**Protein content of pooled normal human blood plasma (1 to 188 of 377)**

Commercial pooled normal human plasma was digested and analysed by shotgun proteomics without depletion of abundant proteins or glycopeptide enrichment. It served as a somatic reference for a study of the sperm glycoproteome.

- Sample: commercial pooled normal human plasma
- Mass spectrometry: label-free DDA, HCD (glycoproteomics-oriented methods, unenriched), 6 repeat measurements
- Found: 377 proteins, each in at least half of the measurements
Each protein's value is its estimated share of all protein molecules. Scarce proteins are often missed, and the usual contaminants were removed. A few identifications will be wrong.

Albumin (ALB) [P02768]: 31%; Immunoglobulin heavy constant gamma 1 (IGHG1) [P01857]: 6.3%; Immunoglobulin kappa constant (IGKC) [P01834]: 6.2%; Apolipoprotein A-I (APOA1) [P02647]: 5.5%; Apolipoprotein A-II (APOA2) [V9GYM3]: 4.5%; Serotransferrin (TF) [P02787]: 3.9%; Alpha-1-antitrypsin (SERPINA1) [P01009]: 3.7%; Haptoglobin (HP) [P00738]: 3.3%; Fibrinogen beta chain (FGB) [P02675]: 2.8%; Fibrinogen gamma chain (FGG) [C9JEU5]: 2.1%; Immunoglobulin heavy constant gamma 2 (IGHG2) [P01859]: 1.9%; Immunoglobulin lambda constant 2 (IGLC2) [P0DOY2]: 1.8%; Immunoglobulin heavy constant alpha 1 (IGHA1) [P01876]: 1.8%; Alpha-1-acid glycoprotein 1 (ORM1) [P02763]: 1.7%; Apolipoprotein C-I (APOC1) [P02654]: 1.2%; Apolipoprotein C-III (APOC3) [P02656]: 1.1%; Fibrinogen alpha chain (FGA) [P02671]: 1%; Hemopexin (HPX) [P02790]: 1%; Transthyretin (TTR) [P02766]: 1%; Apolipoprotein C-II (APOC2) [P02655]: 0.86%; Alpha-2-macroglobulin (A2M) [P01023]: 0.76%; Complement C3 (C3) [P01024]: 0.74%; Vitamin D-binding protein (GC) [D6RF35]: 0.63%; Alpha-1-antichymotrypsin (SERPINA3) [P01011]: 0.59%; Apolipoprotein D (APOD) [C9JF17]: 0.51%.
Alpha-1-acid glycoprotein 2 (ORM2) [P19652]: 0.48%; Immunoglobulin heavy variable 3-7 (IGHV3-7) [P01780]: 0.46%; Immunoglobulin heavy constant mu (IGHM) [P01871]: 0.45%; Beta-2-glycoprotein 1 (APOH) [P02749]: 0.44%; Immunoglobulin heavy variable 6-1 (IGHV6-1) [A0A0B4J1U7]: 0.37%; Apolipoprotein A-IV (APOA4) [P06727]: 0.35%; Plasma protease C1 inhibitor (SERPING1) [A0A7I2V2D2]: 0.34%; Immunoglobulin heavy variable 3-72 (IGHV3-72) [A0A4W8ZXM2]: 0.33%; Alpha-1B-glycoprotein (A1BG) [P04217]: 0.33%; Antithrombin-III (SERPINC1) [P01008]: 0.31%; Retinol-binding protein (RBP4) [Q5VY30]: 0.31%; Hemoglobin subunit beta (HBB) [P68871]: 0.31%; Alpha-2-HS-glycoprotein (AHSG) [P02765]: 0.29%; Zinc-alpha-2-glycoprotein (AZGP1) [P25311]: 0.27%; Vitronectin (VTN) [P04004]: 0.27%; Clusterin (CLU) [P10909]: 0.26%; Immunoglobulin kappa variable 4-1 (IGKV4-1) [P06312]: 0.25%; Complement factor H (CFH) [P08603]: 0.24%; Kininogen-1 (KNG1) [P01042]: 0.24%; Hemoglobin subunit alpha (HBA1) [P69905]: 0.23%; Ceruloplasmin (CP) [P00450]: 0.22%; Protein AMBP (AMBP) [P02760]: 0.22%; Apolipoprotein B-100 (APOB) [P04114]: 0.19%; Prothrombin (F2) [P00734]: 0.18%; Serum amyloid P-component (APCS) [P02743]: 0.18%.
ITIH4 protein (ITIH4) [B7ZKJ8]: 0.17%; Apolipoprotein E (APOE) [P02649]: 0.17%; Alpha-2-antiplasmin (SERPINF2) [P08697]: 0.17%; Histidine-rich glycoprotein (HRG) [P04196]: 0.16%; Plasminogen (PLG) [P00747]: 0.15%; L-lactate dehydrogenase C chain (LDHC) [P07864]: 0.14%; Immunoglobulin kappa variable 3-20 (IGKV3-20) [P01619]: 0.13%; Serum paraoxonase/arylesterase 1 (PON1) [P27169]: 0.13%; Immunoglobulin lambda variable 8-61 (IGLV8-61) [A0A075B6I0]: 0.13%; Immunoglobulin heavy constant gamma 3 (IGHG3) [P01860]: 0.12%; Immunoglobulin kappa variable 2-30 (IGKV2-30) [P06310]: 0.12%; Immunoglobulin heavy variable 3-74 (IGHV3-74) [A0A0B4J1X5]: 0.12%; Immunoglobulin heavy variable 4-34 (IGHV4-34) [P06331]: 0.12%; Fibronectin (FN1) [P02751]: 0.12%; Immunoglobulin lambda like polypeptide 5 (IGLL5) [A0A0B4J231]: 0.12%; Angiotensinogen (AGT) [A0A7P0T9S6]: 0.11%; Gelsolin (GSN) [P06396]: 0.11%; Store-operated calcium entry-associated regulatory factor (SARAF) [E5RFJ9]: 0.11%; Immunoglobulin J chain (JCHAIN) [P01591]: 0.1%; Immunoglobulin lambda variable 1-51 (IGLV1-51) [P01701]: 0.1%; Heparin cofactor 2 (SERPIND1) [P05546]: 0.1%; Complement C2 (B4E1Z4): 0.095%; Apolipoprotein M (APOM) [O95445]: 0.093%; Inter-alpha-trypsin inhibitor heavy chain H2 (ITIH2) [P19823]: 0.092%; CD5 antigen-like (CD5L) [O43866]: 0.09%.
Immunoglobulin lambda variable 3-10 (IGLV3-10) [A0A075B6K4]: 0.083%; Immunoglobulin lambda variable 2-11 (IGLV2-11) [P01706]: 0.082%; Inter-alpha-trypsin inhibitor heavy chain H1 (ITIH1) [P19827]: 0.081%; Electron transfer flavoprotein regulatory factor 1 (ETFRF1) [Q6IPR1]: 0.081%; C4b-binding protein alpha chain (C4BPA) [P04003]: 0.08%; Afamin (AFM) [P43652]: 0.08%; SAA2-SAA4 readthrough (SAA2-SAA4) [A0A096LPE2]: 0.079%; Immunoglobulin kappa variable 3-11 (IGKV3-11) [P04433]: 0.075%; Immunoglobulin heavy constant gamma 4 (IGHG4) [P01861]: 0.066%; Peroxiredoxin-5, mitochondrial (PRDX5) [P30044]: 0.066%, detected in 4 of 6; Complement component C9 (C9) [P02748]: 0.066%; C-type lectin domain family 3 member B (CLEC3B) [E9PHK0]: 0.063%; Pigment epithelium-derived factor (SERPINF1) [P36955]: 0.057%; Programmed cell death protein 6 (PDCD6) [O75340]: 0.056%; Immunoglobulin kappa variable 2-40 (IGKV2-40/IGKV2D-40) [A0A087WW87]: 0.053%; Complement C1q B chain (C1QB) [A0A0A0MSV6]: 0.05%; Corticosteroid-binding globulin (SERPINA6) [P08185]: 0.05%; Complement factor I (CFI) [P05156]: 0.05%; Immunoglobulin lambda variable 3-9 (IGLV3-9) [A0A075B6K5]: 0.047%; Probable non-functional immunoglobulin kappa variable 2D-24 (IGKV2D-24) [A0A075B6R9]: 0.045%; Clathrin light chain A (CLTA) [P09496]: 0.045%; Immunoglobulin heavy variable 3-15 (IGHV3-15) [A0A0B4J1V0]: 0.043%; N-acetylmuramoyl-L-alanine amidase (PGLYRP2) [Q96PD5]: 0.041%; Complement C1s subcomponent (C1S) [P09871]: 0.041%; Apolipoprotein L1 (APOL1) [O14791]: 0.04%.
Complement C1r subcomponent (C1R) [B4DPQ0]: 0.038%; Complement C5 (C5) [P01031]: 0.035%; Immunoglobulin lambda variable 2-18 (IGLV2-18) [A0A075B6J9]: 0.035%; Immunoglobulin heavy constant alpha 2 (A2m marker) (IGHA2) [A0A0G2JMB2]: 0.034%; Immunoglobulin kappa variable 1-5 (IGKV1-5) [P01602]: 0.033%; Transforming growth factor-beta-induced protein ig-h3 (TGFBI) [Q15582]: 0.032%; Immunoglobulin heavy variable 5-51 (IGHV5-51/IGHV5-10-1) [A0A0C4DH38]: 0.032%; Plasma kallikrein (KLKB1) [P03952]: 0.031%; Guanine nucleotide-binding protein G(s) subunit alpha (GNAS) [Q5JWE9]: 0.031%, detected in 5 of 6; Cartilage oligomeric matrix protein (COMP) [P49747]: 0.03%; Lumican (LUM) [P51884]: 0.03%; Complement component C8 beta chain (C8B) [P07358]: 0.029%; Phosphatidylethanolamine-binding protein 1 (PEBP1) [P30086]: 0.028%; Complement factor H-related protein 1 (CFHR1) [Q03591]: 0.027%; Thyroxine-binding globulin (SERPINA7) [P05543]: 0.027%; Immunoglobulin heavy variable 3-43D (IGHV3-43D/IGHV3-43) [P0DP04]: 0.025%; Immunoglobulin heavy variable 1-46 (IGHV1-46) [P01743]: 0.024%; Complement component C8 alpha chain (C8A) [P07357]: 0.024%; Immunoglobulin lambda variable 3-19 (IGLV3-19) [P01714]: 0.024%; C4b-binding protein beta chain (C4BPB) [P20851]: 0.022%; Carboxypeptidase N subunit 2 (CPN2) [P22792]: 0.022%; Apolipoprotein F (APOF) [Q13790]: 0.022%; High mobility group protein B4 (HMGB4) [Q8WW32]: 0.022%; Cytochrome c1, heme protein, mitochondrial (CYC1) [P08574]: 0.021%; Complement factor H-related protein 2 (CFHR2) [P36980]: 0.021%.
Leucine-rich alpha-2-glycoprotein (LRG1) [P02750]: 0.021%; Probable non-functional immunoglobulin heavy variable 3-38 (IGHV3-38/IGHV3-38-3) [A0A0C4DH36]: 0.021%; Immunoglobulin kappa variable 1-8 (IGKV1-8) [A0A0C4DH67]: 0.02%; Ig-like domain-containing protein (A0A0J9YY99): 0.019%; Haptoglobin-related protein (HPR) [P00739]: 0.019%; Factor VII-activating protease (HABP2) [Q14520]: 0.019%; Complement C1q subcomponent subunit A (C1QA) [P02745]: 0.018%; Complement component C8 gamma chain (C8G) [P07360]: 0.018%; Insulin-like growth factor-binding protein complex acid labile subunit (IGFALS) [P35858]: 0.018%; Immunoglobulin lambda variable 1-44 (IGLV1-44) [P01699]: 0.018%; Immunoglobulin heavy variable 1/OR15-1 (non-functional) (IGHV1OR15-1) [A0A075B7D0]: 0.017%; Immunoglobulin heavy variable 3-49 (IGHV3-49) [A0A0A0MS15]: 0.017%; Small ribosomal subunit protein uS9 (RPS16) [P62249]: 0.017%; Vitamin K-dependent protein S (PROS1) [P07225]: 0.016%; Glutathione peroxidase 3 (GPX3) [P22352]: 0.016%; Kallistatin (SERPINA4) [P29622]: 0.016%; Complement component C6 (C6) [P13671]: 0.015%; ADP/ATP translocase 3 (SLC25A6) [P12236]: 0.015%, detected in 4 of 6; Complement C1q subcomponent subunit C (C1QC) [P02747]: 0.015%; Alpha-2-macroglobulin receptor-associated protein (LRPAP1) [A0A3B3IRQ7]: 0.014%, detected in 5 of 6; Mannose-P-dolichol utilization defect 1 (MPDU1) [J3KT75]: 0.014%; Galectin-3-binding protein (LGALS3BP) [Q08380]: 0.013%; Glutamine synthetase (GLUL) [A0A2R8YDT1]: 0.013%, detected in 5 of 6; Plasma serine protease inhibitor (SERPINA5) [P05154]: 0.013%; Immunoglobulin heavy variable 1-18 (IGHV1-18) [A0A0C4DH31]: 0.013%.
Complement component C7 (C7) [P10643]: 0.012%; Coagulation factor XII (F12) [P00748]: 0.012%; Fibronectin type III domain-containing protein 8 (FNDC8) [Q8TC99]: 0.012%, detected in 3 of 6; Ras-related protein Rab-17 (RAB17) [Q9H0T7]: 0.011%, detected in 5 of 6; Extracellular matrix protein 1 (ECM1) [Q16610]: 0.011%; Selenoprotein P (SELENOP) [P49908]: 0.011%; Immunoglobulin lambda variable 1-40 (IGLV1-40) [P01703]: 0.01%, detected in 3 of 6; Carboxypeptidase B2 (CPB2) [Q96IY4]: 0.01%; non-specific serine/threonine protein kinase (ROCK2) [Q14DU5]: 0.01%; Immunoglobulin heavy variable 4-28 (IGHV4-28) [A0A0C4DH34]: 0.01%; Coiled-coil-helix-coiled-coil-helix domain containing 6 (CHCHD6) [J3QTA6]: 0.0099%; Immunoglobulin heavy variable 2-70D (IGHV2-70D) [A0A0C4DH43]: 0.0098%, detected in 3 of 6; Carboxypeptidase N catalytic chain (CPN1) [P15169]: 0.0098%; Ubiquitin carboxyl-terminal hydrolase isozyme L3 (UCHL3) [P15374]: 0.0096%, detected in 4 of 6; Small ribosomal subunit protein uS10 (RPS20) [P60866]: 0.0088%; Tubulin-specific chaperone E (TBCE) [A0A2R8Y5Q8]: 0.0082%; Nuclear pore complex protein Nup155 (NUP155) [O75694]: 0.0081%; Immunoglobulin heavy constant delta (IGHD) [P01880]: 0.008%; Coagulation factor X (F10) [P00742]: 0.0076%; Cystatin-C (CST3) [P01034]: 0.0074%; Coagulation factor IX (F9) [P00740]: 0.0073%; Carboxypeptidase A5 (CPA5) [Q8WXQ8]: 0.006%; L-lactate dehydrogenase A-like 6B (LDHAL6B) [Q9BYZ2]: 0.0059%; Inter-alpha-trypsin inhibitor heavy chain H3 (ITIH3) [Q06033]: 0.0059%; Fetuin-B (FETUB) [Q9UGM5]: 0.0058%.
Junction plakoglobin (JUP) [P14923]: 0.0051%; Immunoglobulin kappa variable 1-16 (IGKV1-16) [P04430]: 0.0051%; Flotillin-2 (FLOT2) [Q14254]: 0.005%; L-2-hydroxyglutarate dehydrogenase, mitochondrial (L2HGDH) [Q9H9P8]: 0.0045%, detected in 4 of 6; Carnosine dipeptidase 1 (CNDP1) [J3KRP0]: 0.0045%; Cilia- and flagella-associated protein 52 (CFAP52) [Q8N1V2]: 0.0045%; Shootin-1 (SHTN1) [A0MZ66]: 0.0044%; Immunoglobulin heavy variable 1-2 (IGHV1-2) [P23083]: 0.0044%; Protein pelota homolog (PELO) [Q9BRX2]: 0.0044%, detected in 5 of 6; Phosphatidylcholine-sterol acyltransferase (LCAT) [P04180]: 0.0043%; Phosphatidylinositol-glycan-specific phospholipase D (GPLD1) [P80108]: 0.0042%; Oxaloacetate tautomerase FAHD2B, mitochondrial (FAHD2B) [Q6P2I3]: 0.0042%; Actin-related protein T2 (ACTRT2) [Q8TDY3]: 0.0041%.

Albumin dominates, followed by immunoglobulins, apolipoproteins, transferrin, alpha-1-antitrypsin, haptoglobin and fibrinogen chains, the typical ranking for undepleted plasma. Because no depletion was done, low-abundance signalling proteins and tissue leakage proteins are largely not detected. Small amounts of hemoglobin point to slight red cell lysis.